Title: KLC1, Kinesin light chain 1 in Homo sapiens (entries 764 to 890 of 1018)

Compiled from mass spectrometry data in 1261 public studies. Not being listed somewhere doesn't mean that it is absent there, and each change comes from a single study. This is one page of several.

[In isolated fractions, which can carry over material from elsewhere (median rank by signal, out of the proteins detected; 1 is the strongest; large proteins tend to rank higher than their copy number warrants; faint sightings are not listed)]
Huh7 cells, cytoplasm	#820 of 5700 (1 study)
HEK293T cells, gel filtration complex fractions	#450 of 1500 (1 study)
neuroblastoma xenograft, plasma membrane	#800 of 4400 (1 study)
pancreatic stellate cells, culture medium	#550 of 2100 (1 study)
HEK293F cells, cytosol	#650 of 2900 (1 study)
engineered vascular tissue, soluble extract	#1100 of 8100 (1 study)
SUIT-2 cells, culture medium	#550 of 1900 (1 study)
HEK293T cells, microsomes	#1000 of 6400 (1 study)
cancer-associated fibroblasts, culture medium	#820 of 4100 (1 study)
K562 cells, NP-40-soluble fraction	#950 of 5400 (1 study)
HEK293 cells, soluble fraction	#860 of 4300 (1 study)
MDA-MB-231 cells, cytosol	#880 of 4200 (1 study)
lung cancer cell lines, culture medium	#900 of 4100 (1 study)
SH-SY5Y cells, mitochondria	#760 of 3000 (1 study)
cerebral cortex, microvessels	#1100 of 6100 (1 study)
NBL-S cells, plasma membrane	#1000 of 4800 (1 study)
HUVEC, culture medium	#840 of 3100 (1 study)
BEAS-2B cells, cytoplasm	#960 of 3800 (1 study)
fibroblasts, organelles (Homo sapiens with Murine respirovirus)	#1300 of 6700 (1 study)
Jurkat cells, extracellular vesicles	#1100 of 4600 (1 study)
fibroblasts, organelles	#1300 of 6700 (1 study)
pancreatic cancer cell lines, culture medium	#1000 of 4100 (1 study)
foreskin fibroblasts, cytoplasm	#1200 of 5900 (1 study)
SH-SY5Y cells, plasma membrane	#1100 of 4600 (1 study)
colorectal cancer cell lines, culture medium	#1000 of 4100 (1 study)
HEK293F cells, cytoplasm	#1200 of 5700 (1 study)
H1299 cells, nuclear inclusions	#960 of 3300 (1 study)
HEK293 cells, cytosol	#1000 of 3500 (1 study)
angular gyrus, sarkosyl-insoluble fraction	#1100 of 4000 (1 study)
engineered vascular tissue, ECM-enriched extract (guanidine)	#1500 of 7800 (1 study)
NB-EBC1 cells, plasma membrane	#1200 of 5000 (1 study)
hippocampus, lysis buffer extract	#1200 of 4300 (1 study)
brain white matter, myelin	#1200 of 4600 (1 study)
retina, lysis buffer extract	#1200 of 4400 (1 study)
IMR-90 cells, insoluble fraction	#1700 of 7300 (1 study)
metastatic melanoma tissue, extracellular vesicles	#1600 of 6000 (1 study)
fibroblasts, nucleus	#1800 of 6600 (1 study)
fibroblasts, nucleus (Homo sapiens with Murine respirovirus)	#1900 of 6600 (1 study)

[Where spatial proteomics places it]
dense cytosol	MRC-5 cells, fibroblasts
cytoplasm	MRC-5 cells
cytosol	HFFF2 cells, A549 cells

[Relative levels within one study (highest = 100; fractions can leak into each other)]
autonomic ganglia cancer cell lines 100, soft tissue cancer cell lines 84, pleura cancer cell lines 75, skin cancer cell lines 74, down to biliary tract cancer cell lines 43
BT-549 cells 100, MCF7 cells 93, HCC1937 cells 77, HCC1187 cells 76, down to HCC1569 cells 47
HCC1937 cells 100, MDA-MB-231 cells 48, BT-549 cells 45, SUM185PE cells 44, down to HCC2157 cells 27
cortical neurons 100, neural progenitor cells 38, induced pluripotent stem cells 5
hepatic stellate cells 100, liver sinusoidal endothelial cells 91, Kupffer cells 33
foreskin fibroblasts 100, embryoid bodies 57, embryonic stem cells 51
foreskin fibroblasts 100, embryonic stem cells 54, embryoid bodies 53
MCF7 cells 100, T47D cells 48, HCC1937 cells 36, MDA-MB-415 cells 29, down to BT-20 cells 8
SET-2 cells 100, OCI-AML3 cells 82, Mono-Mac-6 cells 80, UT-7 cells 75, down to SKM-1 cells 36
COR-L24 cells 100, TT cells 97, KYSE-270 cells 33, SU.86.86 cells 28
HFE cells 100, MKN cells 57, NUGC cells 28
HUVEC 100, iPSC-derived endothelial cells 94, induced pluripotent stem cells 30
SK-N-AS cells 100, CAL-33 cells 66, HEK293T cells 55, Jurkat cells 45
RPE1 cells 100, HCT116 cells 59, HEK293T cells 49, U2OS cells 48
SNU-182 cells 100, PH5CH hepatocytes 86, SNU-387 cells 71, HLE cells 70, down to HuH-1 cells 43
MCF7 cells 100, NCI-H2030 cells 87, SK-MEL-147 cells 83, BLM cells 82, down to A431 cells 30
SW1990 cells 100, AsPC-1 cells 55, MIA PaCa-2 cells 49, PANC-1 cells 48, down to Panc 10.05 cells 22
SNU-182 cells 100, PH5CM-LTb1 cells 99, PH5CH cells 86, PH5CH-LTm cells 79, down to HuH-1 cells 43
pancreatic stellate cells 100, PANC-1 and stellate cell co-culture 49, PANC-1 cells 46
SK-OV-3 cells 100, CaOV3 cells 83, NIH:OVCAR-3 cells 82, KURAMOCHI cells 77, down to OVSAHO cells 40
fractions of neural stem cells: cytosol 100, whole 91, nucleus 36
MDA-MB-231 cells 100, BT-549 cells 78, MCF10A cells 38
fractions of HEK293T cells: whole 100, microsomes 65, REEP5-positive ER membrane vesicles 42
fractions of HEK293T cells: whole 100, microsomes 72, SEC61b-positive ER membrane vesicles 49

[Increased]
EBV infection (28 days) vs uninfected — primary B cells isolated from human peripheral blood and cultured — 1.4× (n=3)
BT-549 triple-negative breast cancer cells vs non-tumorigenic MCF-10A cells — human BT-549 breast cancer cells vs human MCF-10A breast epithelial cells — 2.1× (n=9)
SARS-CoV-2 infection (24 h) vs mock — human Calu-3 cells — 1.5× (n=3)
day 25 vs day 0 of differentiation — human cerebral organoids derived from stem cells — 1.3× (n=4)
day 43 vs day 0 of differentiation — human cerebral organoids derived from stem cells — 1.7× (n=4)
day 70 vs day 0 of differentiation — human cerebral organoids derived from stem cells — 2× (n=4)
day 120 vs day 0 of differentiation — human cerebral organoids derived from stem cells — 1.9× (n=4)
48 h after BCR stimulation vs before stimulation — primary chronic lymphocytic leukemia B cells from peripheral blood of patients, cultured ex vivo — 1.6× (n=6)
96 h after BCR stimulation vs before stimulation — primary chronic lymphocytic leukemia B cells from peripheral blood of patients, cultured ex vivo — 1.7× (n=6)
neurons vs neural progenitor cells — cortical neurons differentiated from human induced pluripotent stem cells vs neural progenitor cells differentiated from human induced pluripotent stem cells — 2.6× (n=6)
cortical organoids (IDMA medium) vs undifferentiated iPSCs — 10-week cortical organoids differentiated from human induced pluripotent stem cells vs human induced pluripotent stem cells (UCLiOO017-A-1 line) — 4.4× (n=3)
cortical organoids (BrainPhys medium) vs undifferentiated iPSCs — 10-week cortical organoids differentiated from human induced pluripotent stem cells vs human induced pluripotent stem cells (UCLiOO017-A-1 line) — 4.2× (n=3)
14 days of differentiation (PBS) vs undifferentiated — human neural stem cells differentiated in culture for 14 days vs human neural stem cells in culture — 2× (n=3)
embryoid bodies vs iPSCs — embryoid bodies differentiated from human hi12 iPSCs vs human hi12 induced pluripotent stem cells — 1.6× (n=3)
HNF4A DNA-binding domain deletion vs wild type, at day 9 — hepatic progenitor cells (day 9 of differentiation) derived from human embryonic stem cells — 2.1× (n=4)
HNF4A DNA-binding domain deletion vs wild type, at day 16 — immature hepatocytes (day 16 of differentiation) derived from human embryonic stem cells — 1.8× (n=4)
miR-940 overexpression vs control pre-miR transfection — human HT-1080 fibrosarcoma cells — 1.6× (n=4)
Ngn2-induced neurons (18 days) vs hiPSCs — human hiPSC-derived Ngn2-induced neurons vs human hiPSCs — 5.2× (n=2)
differentiation time point 10 vs time point 1 — human iPSC-derived NGN2-induced glutamatergic neurons — 2.6× (n=2)
9 days of differentiation vs undifferentiated iPSCs — human iPSC-derived NGN2-induced glial-free excitatory neurons (igNeurons) differentiated from iPSCs — 9.8× (n=3)
day 40 neurons vs undifferentiated iPSCs — human iPSC-derived NGN2-induced glial-free excitatory neurons (igNeurons) differentiated from iPSCs — 6.2× (n=3)
day 7 of neuronal induction vs undifferentiated iPSCs — human iPSC-derived cells carrying doxycycline-inducible NGN2, cultured feeder-free — 10× (n=3)
day 14 of neuronal induction vs undifferentiated iPSCs — human iPSC-derived cells carrying doxycycline-inducible NGN2, cultured feeder-free — 8.7× (n=3)
iPSC-derived endothelial cells (day 21) vs undifferentiated iPSCs — human iPSC-derived endothelial cells vs human induced pluripotent stem cells — 2.5× (n=3)
day 3 of neuronal differentiation vs undifferentiated iPSCs — human KOLF2.1J iPSCs differentiated into neurons in culture — 1.8× (n=5)
day 7 of neuronal differentiation vs undifferentiated iPSCs — human KOLF2.1J iPSCs differentiated into neurons in culture — 4.6× (n=5)
day 10 of neuronal differentiation vs undifferentiated iPSCs — human KOLF2.1J iPSCs differentiated into neurons in culture — 5.5× (n=5)
day 14 of neuronal differentiation vs undifferentiated iPSCs — human KOLF2.1J iPSCs differentiated into neurons in culture — 6.4× (n=5); this study has 2 more such comparisons
day 3 vs day 0 of doxycycline-induced NGN3 differentiation — human NGN3-inducible iPSC-derived neurons (NGN3m line) differentiated in culture — 1.7× (n=3)
day 5 vs day 0 of doxycycline-induced NGN3 differentiation — human NGN3-inducible iPSC-derived neurons (NGN3m line) differentiated in culture — 3.8× (n=3)
day 5 vs day 3 of doxycycline-induced NGN3 differentiation — human NGN3-inducible iPSC-derived neurons (NGN3m line) differentiated in culture — 2.2× (n=3)
differentiation day 4 (96 h) vs proliferating myoblasts (day -1) — immortalized human KM155C25 skeletal muscle satellite cells — 1.6× (n=3)
hepatocellular carcinoma tumor vs adjacent non-tumor tissue — liver tissue from patients with hepatocellular carcinoma — 2.7× (n=124)
lymphocyte-rich hepatocellular carcinoma vs adjacent normal tissue — formalin-fixed paraffin-embedded liver tissue from patients with hepatocellular carcinoma — 3.2× (n=13)
10 nM R1881 vs ethanol vehicle — human LNCaP cells grown in charcoal-stripped serum medium — 1.7× (n=3)
day 15 of differentiation vs day 0, wild type — human LUHMES cells differentiated towards neurons in culture — 4.7× (n=3)
large cell neuroendocrine carcinoma vs adenocarcinoma — early-stage non-small cell lung cancer tumours — 1.8× (n=10)
TGF-β1 (10 days) vs untreated — human MCF10A cells — 1.3× (n=2)
MDA-MB-231 triple-negative breast cancer cells vs non-tumorigenic MCF-10A cells — human MDA-MB-231 breast cancer cells vs human MCF-10A breast epithelial cells — 2.6× (n=9)
CPYPP (10 µM, 24 h) vs untreated — human MDA-MB-435 cells — 3× (n=2)
PMA (96 h) vs untreated — human MO3.13 oligodendroglial cell line — 1.8× (n=3)
PMA vs untreated — human MO3.13 oligodendroglial cell line — 1.6× (n=3)
differentiation time point 10 vs time point 1 — human iPSC-derived patterned motor neurons — 3.8× (n=2)
IGF1 supplementation vs none, day 3 of differentiation — primary human myotubes differentiated in culture from skeletal muscle myoblasts in serum-free medium — 1.5× (n=4)
day 10 vs day 1 of differentiation, without IGF1 — primary human myotubes differentiated in culture from skeletal muscle myoblasts in serum-free medium — 2.2× (n=4)
day 10 vs day 1 of differentiation, with IGF1 — primary human myotubes differentiated in culture from skeletal muscle myoblasts in serum-free medium — 2.1× (n=4)
neural progenitor cells vs pluripotent stem cells — neural progenitor cells differentiated from human induced pluripotent stem cells vs human induced pluripotent stem cells — 6× (n=6)
3D neurosphere culture vs 2D monolayer culture — iPSC-derived neural stem cells from human donors — 1.7× (n=5)
day 21 neural stem cells vs day 0 iPSCs — 3D neural stem cell spheroids derived from human SBAD2 iPSCs by neural induction vs human SBAD2 induced pluripotent stem cells — 2.1× (n=5)
PC3 prostate cancer cells vs benign RWPE-1 cells, both in MEM — human PC3 prostate cancer cells vs human RWPE-1 benign prostate epithelial cells — 1.7× (n=3)
STAU1 knockdown vs control — human RD embryonal rhabdomyosarcoma cells — 2.4× (n=3)
48 h after enzymatic dissociation vs undissociated monolayer — human induced pluripotent stem cell-derived retinal pigment epithelium monolayers — 1.3× (n=3)
differentiated vs undifferentiated, wild type — human SH-SY5Y neuroblastoma cells — 1.7× (n=3)
8 days vs 0 min of differentiation — human pluripotent stem cells differentiating into cerebral organoids — 1.4× (n=4)
MZ1-resistant vs parental — human SUM159 breast cancer cells — 1.5× (n=4)

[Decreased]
actinomycin D + nutlin-3a vs untreated — human A549 lung carcinoma cells (lysate) — 1.8× (n=3)
adipogenic differentiation (14 days) vs undifferentiated — human bone marrow-derived mesenchymal stromal cells expanded in culture — 3.1× (n=5)
30 days of differentiation vs undifferentiated stem cells — human neocortex-derived neuroepithelial stem cell cultures — 2.5× (n=3)
60 days of differentiation vs undifferentiated stem cells — human neocortex-derived neuroepithelial stem cell cultures — 3.8× (n=3)
90 days of differentiation vs undifferentiated stem cells — human neocortex-derived neuroepithelial stem cell cultures — 2.4× (n=3)
120 days of differentiation vs undifferentiated stem cells — human neocortex-derived neuroepithelial stem cell cultures — 3.8× (n=2)
doxycycline-induced EWSR1-ERG knockdown vs untreated — human EW-3 Ewing sarcoma cells with doxycycline-inducible EWSR1-ERG shRNA — 1.6× (n=3)